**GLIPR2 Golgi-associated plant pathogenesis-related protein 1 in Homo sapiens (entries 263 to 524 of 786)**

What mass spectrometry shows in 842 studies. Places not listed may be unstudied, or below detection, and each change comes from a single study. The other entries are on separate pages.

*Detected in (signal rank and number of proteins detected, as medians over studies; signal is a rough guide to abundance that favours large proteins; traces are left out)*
- NCI-H929 cells: #2700 of 8500 (1 study)
- tear fluid: #1600 of 3000 (3 studies, 1000 to 2000)
- iPSC-derived midbrain dopaminergic neurons: #2400 of 6800 (2 studies, 1500 to 3400)
- PEO1 cells: #2400 of 6300 (1 study)
- meningioma: #1400 of 2100 (1 study)
- SaOS-2 cells: #2200 of 5400 (2 studies, 1800 to 2600)
- mesangial cells: #2500 of 6800 (1 study)
- ovarian carcinoma: #2000 of 4400 (1 study)
- naive T cells: #2200 of 5400 (1 study)
- HPB-ALL cells: #1700 of 3200 (1 study)
- synovial membrane: #2500 of 7000 (1 study)
- skull: #2000 of 4200 (2 studies, 1700 to 2200)
- glioma stem cells: #2500 of 7000 (3 studies, 1500 to 2600)
- BT40 cells: #2100 of 4600 (1 study)
- IGROV1 cells: #2200 of 5200 (1 study)
- U2OS cells: #2300 of 5900 (12 studies, middle half 2100 to 3000)
- SNU-423 cells: #2500 of 6600 (1 study)
- ovarian tumor: #2600 of 7300 (3 studies, 2200 to 2700)
- bone marrow leukemic blasts: #1400 of 2200 (1 study)
- iPSC-derived podocytes: #1800 of 3400 (1 study)
- heart: #2000 of 4300 (2 studies)
- tumor-associated macrophages: #2100 of 4700 (2 studies, 800 to 3400)
- thrombus: #1500 of 2300 (1 study)
- iPSC-derived endothelial cells: #2500 of 6700 (1 study)
- HLE-B3 cells: #2100 of 4600 (1 study)
- pelvis: #2300 of 5400 (1 study)
- left ventricle: #2400 of 5600 (4 studies, 1800 to 2400)
- umbilical cord blood: #1500 of 2200 (1 study)
- SK-N-SH cells (Homo sapiens with Severe acute respiratory syndrome coronavirus 2): #2200 of 4600 (1 study)
- bone marrow mesenchymal stem cells: #2000 of 4000 (3 studies, 660 to 3500)
- medulla oblongata: #1700 of 2900 (1 study)
- HUVEC: #2600 of 6500 (5 studies, 1400 to 5000)
- MOLT-4 cells: #2500 of 6100 (1 study)
- cholangiocytes: #2800 of 7500 (1 study)
- bone marrow plasma cells: #2100 of 4400 (2 studies, 900 to 3300)
- pancreatic islets: #2700 of 6900 (1 study)
- meninges: #1600 of 2400 (1 study)
- cardiac endothelial cells: #2900 of 8400 (1 study)
- neural progenitor cells: #2600 of 6500 (4 studies, 1400 to 3100)
- endothelial colony forming cells: #3000 of 8300 (1 study)
- OCI-AML3 cells: #2200 of 4300 (3 studies, 590 to 3000)
- P12-ICHIKAWA cells: #1900 of 3300 (1 study)
- cartilage chondrocytes: #1800 of 3100 (1 study)
- fibroblasts (Homo sapiens with Human betaherpesvirus 5): #2700 of 6900 (1 study)
- meibomian gland carcinoma cells: #2000 of 3800 (1 study)
- liver endothelial cells: #3000 of 8400 (1 study)
- OV81.2 cells: #2800 of 7200 (1 study)
- KARPAS-45 cells: #1900 of 3400 (1 study)
- OCI-AML2 cells: #2400 of 5200 (2 studies, 2300 to 2500)
- testis: #2600 of 5700 (1 study)
- GSC456 glioblastoma stem cells: #2800 of 7000 (1 study)
- pleura: #2500 of 5500 (1 study)
- endothelial cells: #2200 of 4300 (1 study)
- jejunal mucosa: #2700 of 6400 (1 study)
- RD cells (Homo sapiens with Enterovirus A71): #1700 of 2600 (1 study)
- hTERT RPE-1 cells: #2900 of 7100 (3 studies, 1900 to 3600)
- Hs 578T cells: #2600 of 5800 (1 study)
- dorsolateral prefrontal cortex: #1800 of 2800 (1 study)
- hippocampal graft (Homo sapiens with Mus musculus): #3000 of 7600 (1 study)
- aortic endothelial cells: #2700 of 6100 (2 studies, 2200 to 3200)
- cerebral organoids: #2800 of 6500 (6 studies, 2500 to 4000)
- head and neck squamous cell carcinoma tumor: #3300 of 9200 (1 study)
- craniopharyngioma: #2100 of 3600 (1 study)
- BE(2)-C cells: #3100 of 7400 (1 study)
- MRC-5 cells: #2100 of 3500 (3 studies, 510 to 2600)
- blood outgrowth endothelial cells: #3200 of 8300 (1 study)
- exocrine pancreas: #2900 of 6700 (1 study)
- myocardium: #1900 of 2800 (1 study)
- acute myeloid leukemia cells: #2300 of 4300 (1 study)
- osteoblasts: #3000 of 7100 (1 study)
- Ishikawa cells: #3000 of 6800 (1 study)
- DKFZ-BT40 cells: #2700 of 5600 (1 study)
- NCI-H2030 cells: #2500 of 5000 (1 study)
- dental pulp stem cells: #2400 of 4400 (1 study)
- LPS141 cells: #2900 of 6600 (1 study)
- iPSC-derived midbrain progenitor cells: #2900 of 6700 (1 study)
- iPSC-derived cardiac cells: #3000 of 6800 (1 study)
- metastatic pancreatic ductal adenocarcinoma tumor: #3000 of 7000 (1 study)
- naive pluripotent stem cells: #2400 of 4300 (1 study)
- H460 cells: #2900 of 6500 (1 study)
- MRC-5 cells (Homo sapiens with Simian adenovirus Y25 with Severe acute respiratory syndrome coronavirus 2): #2800 of 5900 (1 study)
- stem cell-derived cardiomyocyte aggregates: #2300 of 4000 (1 study)
- skin tumor: #3000 of 6500 (1 study)
- LUHMES cells: #2500 of 4700 (2 studies, 2300 to 2700)
- T24 cells: #3300 of 7700 (2 studies, 2500 to 4000)
- OVCAR-3 cells: #3500 of 8700 (2 studies, 2900 to 4100)
- lung endothelial cells: #3500 of 8500 (1 study)
- MV4-11 cells: #3200 of 7400 (3 studies, 3200 to 4400)
- SKM-1 cells: #2900 of 6000 (1 study)
- differentiated neural progenitor cells: #2900 of 5900 (1 study)
- Hep3B2.1-7 cells: #3100 of 6600 (1 study)
- colorectal adenoma: #2800 of 5200 (2 studies, 2100 to 3400)
- SW480 cells: #3300 of 7200 (6 studies, 2100 to 5300)
- ECRF24 cells: #2200 of 3300 (1 study)
- SH-SY5Y cells: #3300 of 7500 (11 studies, middle half 2000 to 4200)
- brain microvascular endothelial cells: #2800 of 5100 (4 studies, 2300 to 4200)
- midbrain organoids: #3100 of 6300 (1 study)
- bronchial epithelial cells: #2400 of 3700 (1 study)
- kidney endothelial cells: #3600 of 8500 (1 study)
- Huh7 cells: #3400 of 7800 (6 studies, 2200 to 4400)
- C-28/I2 cells: #2400 of 3800 (1 study)
- NB1 cells: #3600 of 8300 (2 studies, 2800 to 4400)
- paraganglioma: #2300 of 3500 (1 study)
- A-498 cells: #3400 of 7400 (1 study)
- SUM159PT cells: #2900 of 5500 (1 study)
- PL-21 cells: #3000 of 5700 (1 study)
- induced hepatocytes: #3000 of 5900 (1 study)
- hepatocyte-like cells: #2300 of 3300 (1 study)
- ALL-SIL cells: #2300 of 3300 (1 study)
- MM.1S cells: #3200 of 6400 (6 studies, 2400 to 4500)
- GAMG cells: #3300 of 7000 (2 studies, 2500 to 4100)
- imBMEP-A cells: #2400 of 3500 (1 study)
- PC-3 cells: #3500 of 7700 (2 studies, 2400 to 4700)
- Mono-Mac-6 cells: #3100 of 6000 (1 study)
- umbilical vein endothelial cells: #3000 of 5600 (2 studies, 2500 to 3600)
- induced regulatory T cells: #2400 of 3500 (1 study)
- COR-L24 cells: #3800 of 8500 (1 study)
- MOLM-13 cells: #3600 of 7600 (2 studies, 3400 to 3800)
- bone marrow stromal stem cells: #2500 of 3700 (1 study)
- brain endothelial cells: #3900 of 8500 (1 study)
- colon cancer cells: #3300 of 6100 (1 study)
- HCT116 cells: #3300 of 6300 (19 studies, middle half 2800 to 3800)
- pancreas: #3100 of 5500 (4 studies, 1100 to 4200)
- HFFF-TERT fibroblasts (Homo sapiens with Human betaherpesvirus 5): #3500 of 7000 (2 studies, 2200 to 4900)
- prostate cancer cells: #4200 of 9600 (1 study)
- interventricular septum: #3100 of 5400 (1 study)
- kidney tubulointerstitium: #3500 of 6800 (1 study)
- heart left ventricle: #3500 of 6800 (2 studies, 2800 to 4200)
- pelvis bone marrow: #3200 of 5500 (1 study)
- BEAS-2B cells: #3100 of 5100 (2 studies, 980 to 5200)
- kidney tubular epithelial cells: #4100 of 9200 (1 study)
- HFF cells infected with parasites (Toxoplasma gondii with Homo sapiens): #2800 of 4000 (1 study)
- liver: #3000 of 4900 (13 studies, middle half 2200 to 3300)
- placenta barrier model: #3700 of 7000 (1 study)
- stem cell-derived cerebral organoids: #3300 of 5600 (1 study)
- iPSC-derived dopaminergic neurons: #4100 of 8800 (1 study)
- ES-2 cells: #3100 of 4800 (1 study)
- T-REx-293 cells: #4200 of 8900 (1 study)
- OCI-AML5 cells: #3400 of 5900 (1 study)
- TEX cells: #3700 of 6800 (1 study)
- MDA-MB-231 cells: #4400 of 9300 (5 studies, 1400 to 5700)
- HT-29 cells: #3900 of 7500 (1 study)
- N/TERT-1 keratinocytes: #3700 of 6900 (1 study)
- pluripotent stem cells: #3400 of 5600 (1 study)
- BT-549 cells: #3900 of 7500 (1 study)
- double-positive cells: #3500 of 5800 (1 study)
- U937 cells: #3600 of 6100 (4 studies, 3400 to 4200)
- Ewing sarcoma xenograft tumors (Homo sapiens with Mus musculus): #3400 of 5600 (1 study)
- KYSE-270 cells: #4200 of 8300 (1 study)
- tumor: #3600 of 6200 (1 study)
- CaOV3 cells: #3300 of 5000 (1 study)
- HFF-1 cells (Homo sapiens with Human betaherpesvirus 5): #3300 of 5100 (1 study)
- embryonic stem cells: #4500 of 9300 (2 studies, 4300 to 4600)
- SIG-M5 cells: #3600 of 5800 (1 study)
- blastocyst: #3600 of 5800 (1 study)
- HEL cells: #3500 of 5500 (1 study)
- jejunal enterocytes: #3700 of 6200 (1 study)
- granulosa cells: #3600 of 5700 (1 study)
- EOL-1 cells: #3700 of 5900 (1 study)
- brain organoids (Homo sapiens with Oropouche virus): #3500 of 5200 (1 study)
- neurons: #3600 of 5800 (1 study)
- hepatic stellate cells: #3800 of 6400 (1 study)
- JHOC-5 cells: #3400 of 5100 (1 study)
- U1 cells (Homo sapiens with Human immunodeficiency virus 1): #3900 of 6400 (1 study)
- 1BR3-hTERT cells: #4200 of 7400 (1 study)
- AMO-1 cells: #3500 of 5300 (1 study)
- LX-2 cells: #4200 of 7300 (2 studies, 3900 to 4500)
- SW620 cells: #4200 of 7200 (1 study)
- kidney cortex: #3900 of 6200 (1 study)
- JJN-3 cells: #4500 of 8400 (1 study)
- HMy2.C1R cells: #4400 of 7700 (1 study)
- LNCaP cells: #4000 of 6300 (5 studies, 2100 to 6000)
- HEK293 cells: #4300 of 7100 (11 studies, middle half 3000 to 5000)
- ML-2 cells: #3800 of 5800 (1 study)
- iPSC-derived neuronal cells: #4400 of 7600 (1 study)
- dermal microvascular endothelial cells: #4200 of 6700 (2 studies, 4100 to 4300)
- LM2 cells: #4300 of 7100 (1 study)
- OPM-2 cells: #4600 of 8100 (1 study)
- A549 cells: #4500 of 7400 (8 studies, middle half 4000 to 5400)
- NB4 cells: #4000 of 6000 (1 study)
- pancreatic neuroendocrine neoplasm: #4400 of 7000 (1 study)
- NALM-6 cells: #4800 of 8100 (1 study)
- transplanted colon organoids: #4400 of 6700 (1 study)
- liver sinusoidal endothelial cells: #4400 of 6800 (1 study)
- HAP1 cells: #4600 of 7100 (6 studies, 2600 to 5700)
- HEK293T cells: #4600 of 7100 (14 studies, middle half 3700 to 5100)
- trophectoderm-like cells: #5100 of 8600 (1 study)
- TIG-3 cells: #4500 of 6700 (1 study)
- embryoid bodies: #4700 of 7200 (1 study)
- DLD-1 cells: #5300 of 9300 (2 studies, 4900 to 5700)
- induced pluripotent stem cells: #5000 of 8000 (7 studies, 4200 to 6100)
- renal proximal tubular epithelial cells (Homo sapiens with BK polyomavirus): #4400 of 6400 (1 study)
- Huh7 cells (Homo sapiens with SARS coronavirus): #4500 of 6500 (1 study)
- articular chondrocytes: #4800 of 7200 (1 study)
- osteosarcoma cells: #4700 of 7100 (1 study)
- RC-K8 cells: #5000 of 7800 (1 study)
- fibroblasts (Homo sapiens with Murine respirovirus): #4900 of 7300 (1 study)
- 1321N1 cells: #6100 of 11000 (1 study)
- A549 cells (Homo sapiens with Influenza A virus): #5700 of 8800 (2 studies, 5200 to 6300)
- LS180 cells: #6600 of 11000 (1 study)
- MDA-MB-468 cells: #6900 of 11000 (1 study)
- Merkel cell carcinoma xenograft tumor (Homo sapiens with Mus musculus): #7200 of 11000 (1 study)

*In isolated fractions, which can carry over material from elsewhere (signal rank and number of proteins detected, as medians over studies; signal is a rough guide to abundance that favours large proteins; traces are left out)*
- iPSC-derived astrocytes, extracellular vesicles: #82 of 3600 (1 study)
- red blood cells, membranes: #43 of 770 (2 studies, 42 to 44)
- iPSC-derived astrocytes, extracellular vesicles (Homo sapiens with JC polyomavirus): #98 of 3600 (1 study)
- red blood cells, membrane vesicles: #35 of 410 (1 study)
- seminal plasma, extracellular vesicles: #84 of 2200 (1 study)
- natural killer cells, extracellular vesicles: #76 of 700 (1 study)
- HIPEC cells, extracellular vesicles: #150 of 2200 (1 study)
- retina, lysis buffer extract: #220 of 4400 (1 study)
- regulatory T cells, extracellular vesicles: #96 of 840 (1 study)
- HIPEC cells, extracellular vesicles (Homo sapiens with Human betaherpesvirus 5): #160 of 2300 (1 study)
- NLF cells, plasma membrane: #240 of 4300 (1 study)
- amniotic fluid, extracellular vesicles: #210 of 3400 (3 studies, 130 to 450)
- SH-SY5Y cells, plasma membrane: #260 of 4600 (1 study)
- A3.01 cells, extracellular vesicles: #110 of 770 (1 study)
- white matter, extracellular vesicles: #240 of 3500 (1 study)
- Jurkat cells, extracellular vesicles: #260 of 4100 (2 studies, 250 to 270)
- ARPE-19 cells, early endosomes: #220 of 2600 (1 study)
- glioma cells, extracellular vesicles: #130 of 980 (1 study)
- PLB-985 cells, extracellular vesicles (Homo sapiens with Aspergillus fumigatus): #180 of 1500 (1 study)
- skin fibroblasts, extracellular vesicles: #110 of 520 (1 study)
- glioblastoma cells, mitochondria-associated membranes: #420 of 7500 (1 study)
- brain white matter, myelin: #350 of 4600 (1 study)
- PLB-985 cells, extracellular vesicles: #200 of 1500 (1 study)
- lung, extracellular vesicles: #230 of 1800 (1 study)
- iPSC-derived motor neurons, synaptosomes: #330 of 3300 (1 study)
- cardiac progenitor cells, extracellular vesicles: #200 of 1100 (2 studies, 130 to 280)
- ARPE-19 cells, extracellular vesicles: #270 of 1700 (1 study)
- carotid atherosclerotic plaque, extracellular vesicles: #200 of 980 (2 studies, 140 to 270)
- MCF10A cells, extracellular vesicles: #210 of 1000 (1 study)
- CD4+ T cells, extracellular vesicles: #210 of 1000 (1 study)
- iPSC-derived cardiac fibroblast matrix, decellularized extracellular matrix: #510 of 5700 (1 study)
- saliva, extracellular vesicles: #200 of 900 (2 studies, 200 to 210)
- monocyte-derived macrophages, culture medium: #220 of 930 (1 study)
- appendix, lysosome-enriched fraction: #330 of 2100 (1 study)
- ARPE-19 cells, late endosomes: #360 of 2400 (1 study)
- UM-UC-3 cells, extracellular matrix: #190 of 650 (1 study)
- ascites, extracellular vesicles: #300 of 1500 (1 study)
- blood plasma, depleted of abundant proteins: #360 of 2200 (3 studies, 100 to 370)
- endothelial cells, extracellular vesicles: #260 of 1100 (1 study)
- T24 cells, extracellular matrix: #240 of 880 (1 study)
- umbilical vein endothelial cells, mitochondria (Homo sapiens with Acinetobacter baumannii): #430 of 2600 (1 study)
- adipocytes, extracellular vesicles: #260 of 920 (1 study)
- endometrial tumor, extracellular vesicles: #260 of 900 (1 study)
- neuroblastoma xenograft, plasma membrane: #570 of 4300 (1 study)
- HCT116 cells, extracellular vesicles: #400 of 1800 (1 study)
- vascular smooth muscle cells, extracellular vesicles: #590 of 3900 (1 study)
- IMR-5 cells, plasma membrane: #650 of 4500 (1 study)
- NGP cells, plasma membrane: #720 of 5500 (1 study)
- LAPC-4 cells, extracellular vesicles: #790 of 5600 (1 study)
- urine, extracellular vesicles: #440 of 1700 (1 study)
- HUVEC, extracellular matrix deposit: #440 of 1700 (1 study)
- foreskin fibroblasts, nucleus: #730 of 4500 (1 study)
- A549 cells, late endosomes (Homo sapiens with Influenza A virus): #940 of 7200 (1 study)
- A549 cells, early endosomes (Homo sapiens with Influenza A virus): #950 of 7400 (1 study)
- MOLM-14 cells, extracellular vesicles: #620 of 2800 (1 study)
- NBL-S cells, plasma membrane: #810 of 4800 (1 study)
- primary NK cells, extracellular vesicles: #490 of 1700 (1 study)
- HCT116 cells, membranes: #750 of 3800 (1 study)
- breast adipose tissue, extracellular vesicles: #580 of 2300 (1 study)
- foreskin fibroblasts, cytoplasm: #1000 of 5900 (1 study)